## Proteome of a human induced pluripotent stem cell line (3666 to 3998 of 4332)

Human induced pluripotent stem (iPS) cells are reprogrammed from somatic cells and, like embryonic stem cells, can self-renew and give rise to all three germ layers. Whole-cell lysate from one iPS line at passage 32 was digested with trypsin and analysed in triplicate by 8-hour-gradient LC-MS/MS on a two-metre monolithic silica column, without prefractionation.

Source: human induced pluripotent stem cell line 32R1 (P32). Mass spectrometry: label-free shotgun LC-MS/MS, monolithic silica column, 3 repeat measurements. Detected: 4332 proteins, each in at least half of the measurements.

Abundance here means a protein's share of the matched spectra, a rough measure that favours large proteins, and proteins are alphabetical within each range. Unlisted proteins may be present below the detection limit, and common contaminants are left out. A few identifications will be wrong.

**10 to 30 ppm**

* ABRAXAS2
* ACYP1
* ADAM17
* ADNP2
* AFM
* AGTRAP
* AKT1S1
* AMPD2
* ANGEL2
* ARFGEF3
* ARHGAP5
* ARSK
* ASF1A
* ATG16L1
* ATP5F1EP2
* AVEN
* B2M
* B4GAT1
* BABAM1
* BCKDK
* BCL9L
* BDH1
* BLOC1S1
* BOD1
* BRK1
* BROX
* C11orf68
* C19orf53
* C2orf49
* CA2
* CACTIN
* CASP2
* CAST
* CCDC51
* CCDC88A
* CCDC90B
* CCNH
* CDK5RAP1
* CDYL
* CELF2
* CENPM
* CEP55
* CGGBP1
* CIAO2A
* CLK3
* CLPP
* CMYA5
* COA3
* COA7
* COG1
* COMMD4
* COMT
* COQ8A
* CPNE2
* CRCP
* CRELD2
* CTSH
* CUX1
* CYP26A1
* DAXX
* DBR1
* DCTN5
* DDX55
* DERPC
* DIAPH3
* DMAP1
* DMXL1
* DNAH10
* DNAH5
* DNAJC16
* DPCD
* DPH2
* DPH6
* DPYSL5
* EHBP1
* EHD1
* EIPR1
* EML1
* EPS8L2
* ERGIC3
* ERI3
* ERLEC1
* EXOC6B
* F8A1
* FABP7
* FAHD1
* FAM234A
* FAM91A1
* FASTKD5
* FBLIM1
* FBXL18
* FCF1
* FN1
* FN3K
* FNBP4
* FNTB
* GADD45GIP1
* GALC
* GALM
* GATAD2B
* GBA1
* GCLM
* GEMIN8
* GGA3
* GIT2
* GLRX
* GMPPA
* GOLGA7
* GPATCH8
* GRK6
* GSKIP
* GSTT2B
* GTF2A2
* GTF2B
* GTF2H2C
* GTPBP10
* GUSB
* GYG2
* H1-6
* HMCES
* HMG20B
* HPS5
* HSF1
* HYCC1
* IGSF1
* ILK
* INPP5B
* INTS5
* IQCB1
* ITPR3
* JADE1
* JAGN1
* KAT8
* KDM4B
* KIF15
* KIF1C
* KMT2B
* KRI1
* LCP1
* LIMK2
* LMF2
* LRCH4
* LRRC8A
* LRRFIP2
* LZIC
* MAP2K3
* MAPK8
* MAU2
* MCM3AP
* MDP1
* MED1
* MED16
* MED21
* MED22
* MEMO1
* METTL5
* MIEN1
* MIER1
* MKRN2
* MMGT1
* MMP14
* MMTAG2
* MON2
* MORC3
* MRI1
* MRPL20
* MRPL3
* MRPL43
* MRPS15
* MRPS16
* MRPS26
* MRPS28
* MRS2
* MSL3
* MTFP1
* MTMR12
* MTX3
* MYO9B
* NABP2
* NADK2
* NDE1
* NDRG1
* NDUFAF3
* NEB
* NENF
* NF1
* NFYC
* NME7
* NNT
* NOPCHAP1
* NPC1
* NRAP
* NSD2
* NSMCE4A
* NTHL1
* NUDT3
* NUDT9
* OBI1
* OGFR
* OSBPL2
* OXA1L
* PAAF1
* PAPOLG
* PASK
* PATZ1
* PAXX
* PCF11
* PCIF1
* PCYOX1L
* PDE5A
* PDXP
* PEG10
* PFKFB2
* PHC1
* PHF10
* PHF2
* PINX1
* PKP4
* PLAAT3
* POLI
* POLRMT
* POM121
* POP5
* PPCS
* PPFIA1
* PPIC
* PPP1R9A
* PPP4R3B
* PRSS8
* PSRC1
* PTPN9
* PUM2
* QSOX1
* RAB12
* RAB2B
* RAB4B
* RAB8B
* RABEP1
* RALB
* RALGAPA1
* RAPGEF2
* RBMX2
* RCE1
* RDH14
* REV3L
* RHPN2
* RINT1
* RIOK2
* RIOX2
* RNF114
* RNF126
* RNF138
* RNF5
* RPIA
* RPS19BP1
* RXRB
* SCLY
* SECISBP2
* SELENON
* SEPTIN3
* SH3KBP1
* SHKBP1
* SIGMAR1
* SIPA1L1
* SIRT5
* SIX5
* SKA2
* SLC16A3
* SLC25A10
* SLC38A2
* SLC44A1
* SMIM20
* SNIP1
* SNX4
* SORBS1
* SPRYD4
* SQSTM1
* STAG1
* STARD4
* STAT2
* STC2
* STX5
* STXBP1
* SUDS3
* SYN3
* TAOK1
* TBP
* TCF20
* TDP1
* TDRKH
* TENT4B
* TERF2IP
* TFAP4
* TFE3
* THADA
* THOC7
* TLE1
* TMEM11
* TMEM14C
* TMEM209
* TMEM230
* TOE1
* TOPBP1
* TP53BP2
* TRAPPC13
* TRIAP1
* TRIM27
* TSC1
* TTC38
* TTN
* UBE2R2
* UBE2T
* UBP1
* UFC1
* URB2
* USP4
* VEZT
* VPS13A
* VPS26B
* VPS37A
* VPS37B
* WAC
* WASHC3
* WBP2
* WDR55
* WRAP53
* WRN
* WWP2
* XPNPEP3
* YIPF5
* YJU2
* ZIC2
* ZMAT2